Dedicator of cytokinesis 7 (Dock7) in Rattus norvegicus

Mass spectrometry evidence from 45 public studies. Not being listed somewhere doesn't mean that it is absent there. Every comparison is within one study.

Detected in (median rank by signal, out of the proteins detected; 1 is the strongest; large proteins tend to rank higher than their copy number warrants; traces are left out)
• neurointermediate lobe of pituitary | rank 430 of 7400 (2 studies, 200 to 650)
• atrial cardiomyocytes | rank 370 of 4400 (1 study)
• astrocytes | rank 470 of 3700 (1 study)
• oligodendrocyte precursor cells | rank 820 of 3400 (1 study)
• spinal cord | rank 1300 of 6700 (2 studies, 1200 to 1300)
• R28 cells | rank 1000 of 4200 (1 study)
• frontal cortex | rank 1400 of 6700 (1 study)
• primitive heart tube | rank 1500 of 7100 (1 study)
• heart primordium | rank 1600 of 7200 (1 study)
• kidney | rank 1800 of 7600 (2 studies, 620 to 3100)
• cortical neurons | rank 1500 of 4700 (1 study)
• heart | rank 1800 of 6400 (3 studies, 1300 to 4000)
• cardiomyocytes | rank 1600 of 4200 (2 studies, 1100 to 2000)
• Sertoli cells | rank 1600 of 4400 (1 study)
• INS-1E cells | rank 2000 of 6300 (2 studies, 1300 to 2600)
• cardiomyocyte-neuron co-culture | rank 1200 of 2500 (1 study)
• INS-1 cells | rank 1800 of 5000 (1 study)
• hippocampus | rank 2300 of 8000 (3 studies, 2100 to 4300)
• glomerulus | rank 2100 of 6200 (1 study)
• lung | rank 2400 of 7600 (2 studies)
• bone marrow mesenchymal stromal cells | rank 2400 of 7300 (1 study)
• spermatocytes | rank 2000 of 4300 (1 study)
• cerebral cortex | rank 1900 of 3900 (1 study)
• cardiac fibroblasts | rank 1700 of 2800 (1 study)
• submandibular gland | rank 2400 of 4700 (1 study)
• PC12 cells | rank 2200 of 3700 (2 studies, 2000 to 2300)
• NR8383 cells | rank 2700 of 6000 (1 study)
• trigeminal ganglion | rank 2500 of 4800 (1 study)
• prostate | rank 2300 of 3900 (1 study)
• left atrium | rank 2900 of 5600 (1 study)
• right atrium | rank 3000 of 5700 (1 study)
• spermatids | rank 2600 of 4200 (1 study)
• left ventricle | rank 3000 of 5400 (1 study)
• cultured neuronal cells | rank 3300 of 6300 (1 study)
• right ventricle | rank 3100 of 5300 (1 study)
• medial prefrontal cortex | rank 3000 of 4500 (1 study)
• cerebellum molecular layer | rank 3300 of 5100 (1 study)
• medial amygdala | rank 3100 of 4500 (1 study)
• testis | rank 3500 of 5600 (1 study)
• kidney tubules | rank 3600 of 5900 (1 study)

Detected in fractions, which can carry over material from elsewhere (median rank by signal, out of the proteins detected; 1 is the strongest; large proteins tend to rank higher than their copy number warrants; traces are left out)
• L6 myoblasts, membranes | rank 300 of 6200 (1 study)
• INS-1E cells, nucleus | rank 1300 of 9300 (1 study)
• frontal cortex, synaptosomes | rank 1200 of 6700 (1 study)
• INS-1E cells, membranes | rank 1800 of 9300 (1 study)

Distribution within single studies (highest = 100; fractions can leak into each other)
• fractions of INS-1E cells: nucleus 100, membranes 44, whole 29, cytoplasm 26

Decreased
• angiotumoroid (tumor cells plus microvascular fragments) vs tumor cell spheroid [angiotumoroids of primary rat breast tumor cells co-cultured with adipose-derived microvascular fragments in low-attachment culture vs spheroids of primary rat breast tumor cells grown in low-attachment culture]: 1.5x (n=4)
• 3 days of differentiation vs undifferentiated myoblasts [membrane-enriched fraction of rat L6 myoblast cell line differentiated into myotubes]: 1.4x (n=3)
• 7-day myotubes vs undifferentiated myoblasts [membrane-enriched fraction of rat L6 myoblast cell line differentiated into myotubes]: 1.6x (n=3)

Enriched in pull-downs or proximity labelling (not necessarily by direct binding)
• wild-type 14-3-3 pull-down vs K49E mutant 14-3-3 pull-down, both with vehicle [GST-14-3-3 epsilon pull-downs from cortical neuron lysate of embryonic rats]: quantified only in WT vehicle (n=3)

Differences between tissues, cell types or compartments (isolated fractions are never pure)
• nucleus vs total lysate [Rattus norvegicus INS-1E cells]: 3.2x higher (n=3)
• tubules vs glomeruli, after ex vivo perifusion [Rattus norvegicus]: 5.3x lower (n=3)
• lung vs kidney [Rattus norvegicus]: 1.8x higher (n=4)

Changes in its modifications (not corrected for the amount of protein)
• S1421 phosphorylation (A0A0G2K3H2): DNP vs untreated [differentiated rat L6 myotubes]: 2.6x lower (n=4)
• S1421 phosphorylation (A0A0G2K3H2): TPA vs untreated [differentiated rat L6 myotubes]: 5.2x lower (n=3)
• S24 phosphorylation (A0A0G2K3H2): thapsigargin vs untreated [differentiated rat L6 myotubes]: quantified only in thapsigargin (n=4)
• S30 phosphorylation (A0A0G2K3H2): DNP vs untreated [differentiated rat L6 myotubes]: 2.6x lower (n=4)
• S440 phosphorylation (A0A0G2K3H2): DNP vs untreated [differentiated rat L6 myotubes]: 2.3x lower (n=4)
• S440 phosphorylation (A0A0G2K3H2): TPA vs untreated [differentiated rat L6 myotubes]: 3.3x higher (n=3)
• S452 phosphorylation (A0A0G2K3H2): DNP vs untreated [differentiated rat L6 myotubes]: 1.8x lower (n=4)
• S896 phosphorylation (A0A0G2K3H2): hyperosmotic stress vs untreated [differentiated rat L6 myotubes]: 1.9x lower (n=3)
• S900 phosphorylation (A0A0G2K3H2): hyperosmotic stress vs untreated [differentiated rat L6 myotubes]: 1.8x lower (n=3)
• T186 phosphorylation (A0A0G2K3H2): aripiprazole vs untreated [differentiated rat L6 myotubes]: 2.5x higher (n=4)
• T186 phosphorylation (A0A0G2K3H2): hyperosmotic stress vs untreated [differentiated rat L6 myotubes]: 2.8x lower (n=3)